Rtn4rl1, Reticulon-4 receptor-like 1, Mus musculus [Q8K0S5]

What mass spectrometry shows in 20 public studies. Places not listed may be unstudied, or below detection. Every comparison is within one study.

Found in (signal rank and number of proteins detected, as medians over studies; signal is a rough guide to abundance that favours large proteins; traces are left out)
cerebrospinal fluid [no. 470 of 1800 (5 studies, 370 to 560)]
hippocampal neurons [no. 3900 of 8000 (1 study)]
cerebral cortex [no. 3900 of 6800 (2 studies, 3700 to 4200)]
brain [no. 4100 of 6900 (5 studies, 3400 to 6600)]
hypothalamus [no. 4400 of 6300 (1 study)]
retina [no. 5000 of 7700 (1 study)]
hippocampus [no. 4800 of 7300 (5 studies, 2300 to 5100)]
striatum [no. 5400 of 8800 (1 study)]

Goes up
cerebrospinal fluid of 3-month-old C57BL/6J mice | pexidartinib (PLX3397) microglia depletion vs untreated control | 2.8-fold (n=9)

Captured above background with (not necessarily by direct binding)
biotin-labeled proteins enriched from mouse cerebellum after in vivo photo-proximity labeling with GRID2 nanobody Nb381-DBF and labeling reagent 2 | light irradiation (100 mA) vs no light | quantified only in light 100 mA (n=2)
biotin-labeled proteins enriched from mouse cerebellum after in vivo photo-proximity labeling with GRID2 nanobody Nb381-DBF and labeling reagent 2 | light irradiation (50 mA) vs 0 mA | quantified only in light 50 mA (n=2)
biotin-labeled proteins enriched from mouse cerebellum after in vivo photo-proximity labeling with GRID2 nanobody Nb381-DBF and labeling reagent 3 (Hyd-PEG4-dBt) | light irradiation (100 mA) vs no light | quantified only in light 100 mA (n=2)
biotin-labeled proteins enriched from mouse cerebellum after in vivo photo-proximity labeling with GRID2 nanobody Nb381-DBF and labeling reagent 3 (Hyd-PEG4-dBt) | light irradiation (50 mA) vs no light | quantified only in light 50 mA (n=2)
biotin-labeled proteins enriched from mouse cerebellum after in vivo photo-proximity labeling with labeling reagent 2 | Nb381-DBF (GRID2-targeted) vs MBF-COOH photosensitizer | quantified only in Nb381-DBF (n=2)
primary hippocampal neurons from wild-type neonatal mice cultured to DIV12, biotinylated by antibody-guided proximity labeling | anti-IgLON5 antibody-induced IgLON5 cluster proximity labeling vs control IgG labeling | 9.8-fold (n=4)